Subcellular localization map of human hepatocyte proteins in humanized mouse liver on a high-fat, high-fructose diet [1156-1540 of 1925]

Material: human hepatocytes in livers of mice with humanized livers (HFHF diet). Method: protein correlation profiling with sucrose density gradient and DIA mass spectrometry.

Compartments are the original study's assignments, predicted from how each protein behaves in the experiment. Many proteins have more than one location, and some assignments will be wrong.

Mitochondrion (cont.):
• GUK1 – Guanylate kinase
• HADH – Hydroxyacyl-coenzyme A dehydrogenase, mitochondrial
• HADHA – enoyl-CoA hydratase
• HADHB – Trifunctional enzyme subunit beta, mitochondrial
• HARS2 – Histidine--tRNA ligase, mitochondrial
• HAX1 – HCLS1-associated protein X-1
• HCCS – Holocytochrome c-type synthase
• HDHD3 – Haloacid dehalogenase-like hydrolase domain-containing protein 3
• HDHD5 – Haloacid dehalogenase-like hydrolase domain-containing 5
• HIBADH – 3-hydroxyisobutyrate dehydrogenase, mitochondrial
• HIBCH – 3-hydroxyisobutyryl-CoA hydrolase, mitochondrial
• HINT2 – Adenosine 5'-monophosphoramidase HINT2
• HK1 – Hexokinase-1
• HMGCL – Hydroxymethylglutaryl-CoA lyase, mitochondrial
• HSCB – Iron-sulfur cluster co-chaperone protein HscB
• HSD17B10 – 3-hydroxyacyl-CoA dehydrogenase type-2
• HSD17B8 – (3R)-3-hydroxyacyl-CoA dehydrogenase
• HSDL1 – Inactive hydroxysteroid dehydrogenase-like protein 1
• HSDL2 – Hydroxysteroid dehydrogenase-like protein 2
• HSPA9 – Stress-70 protein, mitochondrial
• HSPD1 – 60 kDa heat shock protein, mitochondrial
• HSPE1 – 10 kDa heat shock protein, mitochondrial
• HTRA2 – Serine protease HTRA2, mitochondrial
• IARS2 – Isoleucine--tRNA ligase, mitochondrial
• IBA57 – Iron-sulfur cluster assembly factor IBA57, mitochondrial
• IDH2 – Isocitrate dehydrogenase [NADP], mitochondrial
• IDH3B – Isocitrate dehydrogenase [NAD] subunit beta, mitochondrial
• IDH3G – Isocitrate dehydrogenase [NAD] subunit gamma, mitochondrial
• IMMT – MICOS complex subunit MIC60
• ISCA2 – Iron-sulfur cluster assembly 2 homolog, mitochondrial
• ISCU – Iron-sulfur cluster assembly enzyme ISCU
• IVD – Isovaleryl-CoA dehydrogenase, mitochondrial
• KGD4 – Alpha-ketoglutarate dehydrogenase component 4
• L2HGDH – L-2-hydroxyglutarate dehydrogenase, mitochondrial
• LACTB – Serine beta-lactamase-like protein LACTB, mitochondrial
• LARS2 – Leucine--tRNA ligase, mitochondrial
• LDHD – Probable D-lactate dehydrogenase, mitochondrial
• LETM1 – Mitochondrial proton/calcium exchanger protein
• LETMD1 – LETM1 domain-containing protein 1
• LIAS – Lipoyl synthase, mitochondrial
• LONP1 – Lon protease homolog, mitochondrial
• LRPPRC – Leucine-rich PPR motif-containing protein, mitochondrial
• LYRM4 – LYR motif-containing protein 4
• LYRM7 – Complex III assembly factor LYRM7
• MACROD1 – ADP-ribose glycohydrolase MACROD1 | annotated in UniProt as nucleus
• MAIP1 – m-AAA protease-interacting protein 1, mitochondrial
• MAOA – Amine oxidase [flavin-containing] A
• MAOB – Amine oxidase [flavin-containing] B
• MARCHF5 – E3 ubiquitin-protein ligase MARCHF5
• MARS2 – Methionine--tRNA ligase, mitochondrial
• MAVS – Mitochondrial antiviral-signaling protein
• MCAT – Malonyl-CoA-acyl carrier protein transacylase, mitochondrial
• MCCC1 – Methylcrotonoyl-CoA carboxylase subunit alpha, mitochondrial
• MCCC2 – Methylcrotonoyl-CoA carboxylase beta chain, mitochondrial
• MCU – Calcium uniporter protein, mitochondrial
• MCUR1 – Mitochondrial calcium uniporter regulator 1
• MDH2 – Malate dehydrogenase, mitochondrial
• ME2 – NAD-dependent malic enzyme, mitochondrial
• MECR – Enoyl-[acyl-carrier-protein] reductase, mitochondrial
• MFF – Mitochondrial fission factor
• MFN1 – Mitofusin-1
• MFN2 – Mitofusin-2
• MGST3 – Glutathione S-transferase 3, mitochondrial
• MICOS13 – MICOS complex subunit MIC13
• MICU1 – Calcium uptake protein 1, mitochondrial
• MICU3 – Calcium uptake protein 3, mitochondrial
• MIEF1 – Mitochondrial dynamics protein MIEF1
• MIPEP – Mitochondrial intermediate peptidase
• MIX23 – Protein MIX23
• MLYCD – Malonyl-CoA decarboxylase, mitochondrial
• MMAA – Methylmalonic aciduria type A protein, mitochondrial
• MMAB – Corrinoid adenosyltransferase MMAB
• MMUT – Methylmalonyl-CoA mutase, mitochondrial
• MPC2 – Mitochondrial pyruvate carrier 2
• MPST – 3-mercaptopyruvate sulfurtransferase
• MPV17 – Mitochondrial inner membrane protein Mpv17
• MRM2 – rRNA methyltransferase 2, mitochondrial
• MRM3 – rRNA methyltransferase 3, mitochondrial
• MRPL1 – Large ribosomal subunit protein uL1m
• MRPL10 – Large ribosomal subunit protein uL10m
• MRPL13 – Large ribosomal subunit protein uL13m
• MRPL15 – Large ribosomal subunit protein uL15m
• MRPL16 – Large ribosomal subunit protein uL16m
• MRPL17 – Large ribosomal subunit protein bL17m
• MRPL18 – Large ribosomal subunit protein uL18m
• MRPL19 – Large ribosomal subunit protein bL19m
• MRPL2 – Large ribosomal subunit protein uL2m
• MRPL22 – Large ribosomal subunit protein uL22m
• MRPL23 – Large ribosomal subunit protein uL23m
• MRPL24 – Large ribosomal subunit protein uL24m
• MRPL27 – Large ribosomal subunit protein bL27m
• MRPL28 – Large ribosomal subunit protein bL28m
• MRPL3 – Large ribosomal subunit protein uL3m
• MRPL30 – Large ribosomal subunit protein uL30m
• MRPL32 – Large ribosomal subunit protein bL32m
• MRPL37 – Large ribosomal subunit protein mL37
• MRPL38 – Large ribosomal subunit protein mL38
• MRPL39 – Large ribosomal subunit protein mL39
• MRPL4 – Large ribosomal subunit protein uL4m
• MRPL40 – Large ribosomal subunit protein mL40
• MRPL41 – Large ribosomal subunit protein mL41
• MRPL42 – Large ribosomal subunit protein mL42
• MRPL43 – Large ribosomal subunit protein mL43
• MRPL44 – Large ribosomal subunit protein mL44
• MRPL46 – Large ribosomal subunit protein mL46
• MRPL47 – Large ribosomal subunit protein uL29m
• MRPL48 – Large ribosomal subunit protein mL48
• MRPL49 – Large ribosomal subunit protein mL49
• MRPL50 – Large ribosomal subunit protein mL50
• MRPL53 – Large ribosomal subunit protein mL53
• MRPL54 – Large ribosomal subunit protein mL54
• MRPL55 – Large ribosomal subunit protein mL55
• MRPL58 – Large ribosomal subunit protein mL62
• MRPL9 – Large ribosomal subunit protein bL9m
• MRPS10 – Small ribosomal subunit protein uS10m
• MRPS11 – Small ribosomal subunit protein uS11m
• MRPS12 – Small ribosomal subunit protein uS12m
• MRPS14 – Small ribosomal subunit protein uS14m
• MRPS15 – Small ribosomal subunit protein uS15m
• MRPS18A – Large ribosomal subunit protein mL66
• MRPS21 – Small ribosomal subunit protein bS21m
• MRPS24 – Small ribosomal subunit protein uS3m
• MRPS25 – Small ribosomal subunit protein mS25
• MRPS26 – Small ribosomal subunit protein mS26
• MRPS27 – Small ribosomal subunit protein mS27
• MRPS30 – Large ribosomal subunit protein mL65
• MRPS31 – Small ribosomal subunit protein mS31
• MRPS34 – Small ribosomal subunit protein mS34
• MRPS35 – Small ribosomal subunit protein mS35
• MRPS5 – Small ribosomal subunit protein uS5m
• MRPS6 – Small ribosomal subunit protein bS6m
• MRPS7 – Small ribosomal subunit protein uS7m
• MRPS9 – Small ribosomal subunit protein uS9m
• MT-CO1 – Cytochrome c oxidase subunit 1
• MT-CO2 – Cytochrome c oxidase subunit 2
• MT-CO3 – Cytochrome c oxidase subunit 3
• MT-CYB – Cytochrome b
• MT-ND5 – NADH-ubiquinone oxidoreductase chain 5
• MTARC1 – Mitochondrial amidoxime-reducing component 1
• MTARC2 – Mitochondrial amidoxime reducing component 2
• MTCH1 – Mitochondrial carrier homolog 1
• MTFR1 – Mitochondrial fission regulator 1
• MTG1 – Mitochondrial ribosome-associated GTPase 1
• MTHFD1L – Monofunctional C1-tetrahydrofolate synthase, mitochondrial
• MTIF2 – Translation initiation factor IF-2, mitochondrial
• MTIF3 – Translation initiation factor IF-3, mitochondrial
• MTRES1 – Mitochondrial transcription rescue factor 1
• MTX1 – Metaxin-1
• MTX2 – Metaxin-2
• MTX3 – Metaxin-3
• NADK2 – NAD kinase 2, mitochondrial
• NARS2 – Asparaginyl-tRNA synthetase
• NDUFA10 – NADH dehydrogenase [ubiquinone] 1 alpha subcomplex subunit 10, mitochondrial
• NDUFA12 – NADH dehydrogenase [ubiquinone] 1 alpha subcomplex subunit 12
• NDUFA13 – NADH dehydrogenase [ubiquinone] 1 alpha subcomplex subunit 13
• NDUFA2 – NADH dehydrogenase [ubiquinone] 1 alpha subcomplex subunit 2
• NDUFA5 – NADH dehydrogenase [ubiquinone] 1 alpha subcomplex subunit 5
• NDUFA6 – NADH dehydrogenase [ubiquinone] 1 alpha subcomplex subunit 6
• NDUFA7 – NADH dehydrogenase [ubiquinone] 1 alpha subcomplex subunit 7
• NDUFA8 – NADH dehydrogenase [ubiquinone] 1 alpha subcomplex subunit 8
• NDUFA9 – NADH dehydrogenase [ubiquinone] 1 alpha subcomplex subunit 9, mitochondrial
• NDUFAB1 – Acyl carrier protein
• NDUFAF2 – NADH dehydrogenase [ubiquinone] 1 alpha subcomplex assembly factor 2
• NDUFAF3 – NADH dehydrogenase [ubiquinone] 1 alpha subcomplex assembly factor 3
• NDUFAF4 – NADH dehydrogenase [ubiquinone] 1 alpha subcomplex assembly factor 4
• NDUFAF5 – Arginine-hydroxylase NDUFAF5, mitochondrial
• NDUFAF6 – NADH dehydrogenase (ubiquinone) complex I, assembly factor 6
• NDUFAF7 – Protein arginine methyltransferase NDUFAF7, mitochondrial
• NDUFB10 – NADH dehydrogenase [ubiquinone] 1 beta subcomplex subunit 10
• NDUFB11 – NADH dehydrogenase [ubiquinone] 1 beta subcomplex subunit 11, mitochondrial
• NDUFB2 – NADH dehydrogenase [ubiquinone] 1 beta subcomplex subunit 2, mitochondrial
• NDUFB3 – NADH dehydrogenase [ubiquinone] 1 beta subcomplex subunit 3
• NDUFB6 – NADH dehydrogenase [ubiquinone] 1 beta subcomplex subunit 6
• NDUFB7 – NADH dehydrogenase [ubiquinone] 1 beta subcomplex subunit 7
• NDUFB8 – NADH dehydrogenase [ubiquinone] 1 beta subcomplex subunit 8, mitochondrial
• NDUFS1 – NADH-ubiquinone oxidoreductase 75 kDa subunit, mitochondrial
• NDUFS2 – NADH dehydrogenase [ubiquinone] iron-sulfur protein 2, mitochondrial
• NDUFS4 – NADH dehydrogenase [ubiquinone] iron-sulfur protein 4, mitochondrial
• NDUFS5 – NADH dehydrogenase [ubiquinone] iron-sulfur protein 5
• NDUFS6 – NADH dehydrogenase [ubiquinone] iron-sulfur protein 6, mitochondrial
• NDUFS7 – NADH dehydrogenase [ubiquinone] iron-sulfur protein 7, mitochondrial
• NDUFS8 – NADH dehydrogenase [ubiquinone] iron-sulfur protein 8, mitochondrial
• NDUFV1 – NADH dehydrogenase [ubiquinone] flavoprotein 1, mitochondrial
• NDUFV2 – NADH dehydrogenase [ubiquinone] flavoprotein 2, mitochondrial
• NDUFV3 – NADH dehydrogenase [ubiquinone] flavoprotein 3, mitochondrial
• NFU1 – NFU1 iron-sulfur cluster scaffold homolog, mitochondrial
• NIPSNAP1 – Protein NipSnap homolog 1
• NIPSNAP2 – Protein NipSnap homolog 2
• NIPSNAP3A – Protein NipSnap homolog 3A | annotated in UniProt as cytoplasm and cytosol
• NLN – Neurolysin, mitochondrial
• NLRX1 – NLR family member X1
• NME6 – Nucleoside diphosphate kinase 6
• NNT – NAD(P) transhydrogenase, mitochondrial
• NOA1 – Nitric oxide-associated protein 1
• NSUN4 – 5-cytosine rRNA methyltransferase NSUN4
• NT5C3A – Cytosolic 5'-nucleotidase 3A | annotated in UniProt as cytoplasm and endoplasmic reticulum
• NT5DC2 – 5'-nucleotidase domain-containing protein 2 | annotated in UniProt as cytoplasm
• NT5DC3 – 5'-nucleotidase domain-containing protein 3
• NUDT19 – Acyl-coenzyme A diphosphatase NUDT19 | annotated in UniProt as peroxisome
• NUDT6 – Nucleoside diphosphate-linked moiety X motif 6
• NUDT8 – Mitochondrial coenzyme A diphosphatase NUDT8
• OAT – Ornithine aminotransferase, mitochondrial
• OCIAD1 – OCIA domain-containing protein 1
• OCIAD2 – OCIA domain-containing protein 2
• OGDH – 2-oxoglutarate dehydrogenase complex component E1
• OMA1 – Metalloendopeptidase OMA1, mitochondrial
• OPA1 – Dynamin-like GTPase OPA1, mitochondrial
• OSGEPL1 – tRNA N6-adenosine threonylcarbamoyltransferase, mitochondrial
• OXA1L – Mitochondrial inner membrane protein OXA1L
• OXLD1 – Oxidoreductase-like domain-containing protein 1
• OXNAD1 – Oxidoreductase NAD-binding domain-containing protein 1
• OXSM – 3-oxoacyl-[acyl-carrier-protein] synthase, mitochondrial
• PARL – Presenilin-associated rhomboid-like protein, mitochondrial
• PARS2 – Probable proline--tRNA ligase, mitochondrial
• PC – Pyruvate carboxylase, mitochondrial
• PCCA – Propionyl-CoA carboxylase alpha chain, mitochondrial
• PCCB – Propionyl-CoA carboxylase beta chain, mitochondrial
• PCK2 – phosphoenolpyruvate carboxykinase (GTP)
• PDE12 – 2',5'-phosphodiesterase 12
• PDHA1 – Pyruvate dehydrogenase E1 component subunit alpha, somatic form, mitochondrial
• PDHB – Pyruvate dehydrogenase E1 component subunit beta, mitochondrial
• PDHX – Pyruvate dehydrogenase protein X component, mitochondrial
• PDK1 – [Pyruvate dehydrogenase (acetyl-transferring)] kinase isozyme 1, mitochondrial
• PDK2 – [Pyruvate dehydrogenase (acetyl-transferring)] kinase isozyme 2, mitochondrial
• PDK4 – [Pyruvate dehydrogenase (acetyl-transferring)] kinase isozyme 4, mitochondrial
• PDP1 – [Pyruvate dehydrogenase [acetyl-transferring]]-phosphatase 1, mitochondrial
• PDSS2 – All trans-polyprenyl-diphosphate synthase PDSS2
• PECR – Peroxisomal trans-2-enoyl-CoA reductase | annotated in UniProt as peroxisome
• PGAM5 – Serine/threonine-protein phosphatase PGAM5, mitochondrial
• PGS1 – CDP-diacylglycerol--glycerol-3-phosphate 3-phosphatidyltransferase, mitochondrial
• PHB1 – Prohibitin 1
• PHB2 – Prohibitin-2
• PISD – Phosphatidylserine decarboxylase proenzyme, mitochondrial
• PITRM1 – Presequence protease, mitochondrial
• PMPCA – Mitochondrial-processing peptidase subunit alpha
• PMPCB – Mitochondrial-processing peptidase subunit beta
• PNKD – Probable thioesterase PNKD
• PNPLA4 – Patatin-like phospholipase domain-containing protein 4
• PNPT1 – Polyribonucleotide nucleotidyltransferase 1, mitochondrial
• POLG – DNA polymerase subunit gamma-1
• POLG2 – DNA polymerase subunit gamma-2
• POLRMT – DNA-directed RNA polymerase, mitochondrial
• PPA2 – Inorganic pyrophosphatase 2
• PPIF – Peptidyl-prolyl cis-trans isomerase F, mitochondrial
• PPTC7 – Protein phosphatase PTC7 homolog
• PRDX3 – Thioredoxin-dependent peroxide reductase, mitochondrial
• PRODH – Proline dehydrogenase 1, mitochondrial
• PRORP – Mitochondrial ribonuclease P catalytic subunit
• PTCD3 – Small ribosomal subunit protein mS39
• PTGES2 – Prostaglandin E synthase 2 | annotated in UniProt as Golgi and cytoplasm
• PTGR3 – Prostaglandin reductase 3 | annotated in UniProt as peroxisome
• PTRH1 – Peptidyl-tRNA hydrolase
• PUS1 – Pseudouridylate synthase 1 homolog
• PYROXD2 – Pyridine nucleotide-disulfide oxidoreductase domain-containing protein 2
• QRSL1 – Glutamyl-tRNA(Gln) amidotransferase subunit A, mitochondrial
• RARS2 – Probable arginine--tRNA ligase, mitochondrial
• RCC1L – RCC1-like G exchanging factor-like protein
• RDH13 – Retinol dehydrogenase 13
• REXO2 – Oligoribonuclease, mitochondrial
• RHOT1 – Mitochondrial Rho GTPase 1
• RHOT2 – Mitochondrial Rho GTPase 2
• RMDN1 – Regulator of microtubule dynamics protein 1 | annotated in UniProt as cytoplasm and cytoskeleton
• RMDN2 – Regulator of microtubule dynamics protein 2 | annotated in UniProt as membrane and cytoplasm
• RMDN3 – Regulator of microtubule dynamics protein 3
• RMND1 – Required for meiotic nuclear division protein 1 homolog
• RPUSD3 – Mitochondrial mRNA pseudouridine synthase RPUSD3
• RPUSD4 – Pseudouridylate synthase RPUSD4, mitochondrial
• RTN4IP1 – NAD(P)H oxidoreductase RTN4IP1, mitochondrial
• SCO1 – Protein SCO1 homolog, mitochondrial
• SCO2 – Protein SCO2 homolog, mitochondrial
• SDHA – Succinate dehydrogenase [ubiquinone] flavoprotein subunit, mitochondrial
• SDHAF1 – Succinate dehydrogenase assembly factor 1, mitochondrial
• SDHAF2 – Succinate dehydrogenase assembly factor 2, mitochondrial
• SDHB – Succinate dehydrogenase [ubiquinone] iron-sulfur subunit, mitochondrial
• SDHC – Succinate dehydrogenase cytochrome b560 subunit, mitochondrial
• SERAC1 – Protein SERAC1
• SFXN1 – Sideroflexin-1
• SFXN4 – Sideroflexin-4
• SFXN5 – Sideroflexin-5
• SHMT2 – Serine hydroxymethyltransferase, mitochondrial
• SIRT3 – NAD-dependent protein deacetylase sirtuin-3, mitochondrial
• SIRT5 – NAD-dependent protein deacylase sirtuin-5, mitochondrial
• SLC25A1 – Tricarboxylate transport protein, mitochondrial
• SLC25A10 – Mitochondrial dicarboxylate carrier
• SLC25A11 – Mitochondrial 2-oxoglutarate/malate carrier protein
• SLC25A12 – Electrogenic aspartate/glutamate antiporter SLC25A12, mitochondrial
• SLC25A13 – Electrogenic aspartate/glutamate antiporter SLC25A13, mitochondrial
• SLC25A18 – Mitochondrial glutamate carrier 2
• SLC25A19 – Mitochondrial thiamine pyrophosphate carrier
• SLC25A20 – Mitochondrial carnitine/acylcarnitine carrier protein
• SLC25A22 – Mitochondrial glutamate carrier 1
• SLC25A24 – Mitochondrial adenyl nucleotide antiporter SLC25A24
• SLC25A25 – Mitochondrial adenyl nucleotide antiporter SLC25A25
• SLC25A3 – Solute carrier family 25 member 3
• SLC25A35 – Solute carrier family 25 member 35
• SLC25A42 – Mitochondrial coenzyme A transporter SLC25A42
• SLC25A44 – Solute carrier family 25 member 44
• SLC25A46 – Mitochondrial outer membrane protein SLC25A46
• SLC25A5 – ADP/ATP translocase 2
• SLC25A51 – Mitochondrial nicotinamide adenine dinucleotide transporter SLC25A51
• SLC25A6 – ADP/ATP translocase 3
• SLIRP – SRA stem-loop-interacting RNA-binding protein, mitochondrial
• SMIM12 – Small integral membrane protein 12 | annotated in UniProt as membrane
• SMPDL3A – Cyclic GMP-AMP phosphodiesterase SMPDL3A | annotated in UniProt as secreted
• SOD2 – Superoxide dismutase [Mn], mitochondrial
• SPG7 – Mitochondrial inner membrane m-AAA protease component paraplegin
• SPRYD4 – SPRY domain-containing protein 4
• SSBP1 – Single-stranded DNA-binding protein, mitochondrial
• STOML2 – Stomatin-like protein 2, mitochondrial
• SUCLA2 – Succinate--CoA ligase [ADP-forming] subunit beta, mitochondrial
• SUCLG1 – Succinate--CoA ligase [ADP/GDP-forming] subunit alpha, mitochondrial
• SUCLG2 – Succinate--CoA ligase [GDP-forming] subunit beta, mitochondrial
• SUGCT – Succinyl-CoA:glutarate CoA-transferase
• SUOX – Sulfite oxidase, mitochondrial
• SUPV3L1 – ATP-dependent RNA helicase SUPV3L1, mitochondrial
• SURF1 – Surfeit locus protein 1
• SYNJ2BP – Synaptojanin-2-binding protein
• TACO1 – Translational activator of cytochrome c oxidase 1
• TARS2 – Threonine--tRNA ligase, mitochondrial
• TBRG4 – FAST kinase domain-containing protein 4
• TFAM – Transcription factor A, mitochondrial
• TFB1M – Dimethyladenosine transferase 1, mitochondrial
• TFB2M – Dimethyladenosine transferase 2, mitochondrial
• THEM4 – Acyl-coenzyme A thioesterase THEM4
• THNSL1 – Threonine synthase-like 1
• TIMM10 – Mitochondrial import inner membrane translocase subunit Tim10
• TIMM17A – Mitochondrial import inner membrane translocase subunit Tim17-A
• TIMM21 – Mitochondrial import inner membrane translocase subunit Tim21
• TIMM23 – Mitochondrial import inner membrane translocase subunit Tim23
• TIMM29 – Mitochondrial import inner membrane translocase subunit Tim29
• TIMM44 – Mitochondrial import inner membrane translocase subunit TIM44
• TIMM50 – Mitochondrial import inner membrane translocase subunit TIM50
• TIMM8B – Mitochondrial import inner membrane translocase subunit Tim8 B
• TIMMDC1 – Complex I assembly factor TIMMDC1, mitochondrial
• TK2 – Thymidine kinase 2, mitochondrial
• TMEM11 – Transmembrane protein 11, mitochondrial
• TMEM126A – Transmembrane protein 126A
• TMEM143 – Transmembrane protein 143 | annotated in UniProt as membrane
• TMEM160 – Transmembrane protein 160
• TMEM223 – Transmembrane protein 223
• TMEM65 – Transmembrane protein 65
• TMEM70 – Transmembrane protein 70, mitochondrial
• TMLHE – Trimethyllysine dioxygenase, mitochondrial
• TOMM20 – Mitochondrial import receptor subunit TOM20 homolog
• TOMM22 – Mitochondrial import receptor subunit TOM22 homolog
• TOMM40 – Mitochondrial import receptor subunit TOM40 homolog
• TOMM70 – Mitochondrial import receptor subunit TOM70
• TRAP1 – Heat shock protein 75 kDa, mitochondrial
• TRIT1 – tRNA dimethylallyltransferase
• TRMT10C – tRNA methyltransferase 10 homolog C
• TRMT61B – tRNA (adenine(58)-N(1))-methyltransferase, mitochondrial
• TRNT1 – CCA tRNA nucleotidyltransferase 1, mitochondrial
• TRUB2 – Pseudouridylate synthase TRUB2, mitochondrial
• TSFM – Elongation factor Ts, mitochondrial
• TST – Thiosulfate sulfurtransferase
• TTC19 – Tetratricopeptide repeat protein 19, mitochondrial
• TUFM – Elongation factor Tu, mitochondrial
• TXN2 – Thioredoxin, mitochondrial
• TXNRD2 – Thioredoxin reductase 2, mitochondrial
• UNG – Uracil-DNA glycosylase
• UQCC1 – Ubiquinol-cytochrome c reductase complex assembly factor 1
• UQCC3 – Ubiquinol-cytochrome-c reductase complex assembly factor 3
• UQCRB – Cytochrome b-c1 complex subunit 7
• UQCRC1 – Cytochrome b-c1 complex subunit 1, mitochondrial
• UQCRC2 – Cytochrome b-c1 complex subunit 2, mitochondrial
• UQCRFS1 – Cytochrome b-c1 complex subunit Rieske, mitochondrial
• UQCRH – Cytochrome b-c1 complex subunit 6, mitochondrial
• VARS2 – Valine--tRNA ligase, mitochondrial
• VDAC1 – Non-selective voltage-gated ion channel VDAC1
• VDAC2 – Non-selective voltage-gated ion channel VDAC2
• VWA8 – von Willebrand factor A domain-containing protein 8
• WARS2 – Tryptophan--tRNA ligase, mitochondrial
• XPNPEP3 – Xaa-Pro aminopeptidase 3
• YBEY – Endoribonuclease YbeY | annotated in UniProt as nucleus
• YME1L1 – ATP-dependent zinc metalloprotease YME1L1

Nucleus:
• ACTL6A – Actin-like protein 6A
• ADAR – Double-stranded RNA-specific adenosine deaminase
• ADARB1 – Double-stranded RNA-specific editase 1
• ADNP – Activity-dependent neuroprotector homeobox protein
• ALYREF – THO complex subunit 4
• API5 – Apoptosis inhibitor 5
• AQR – RNA helicase aquarius
• ATRX – Transcriptional regulator ATRX
• BANP – Protein BANP
• BAZ1B – Tyrosine-protein kinase BAZ1B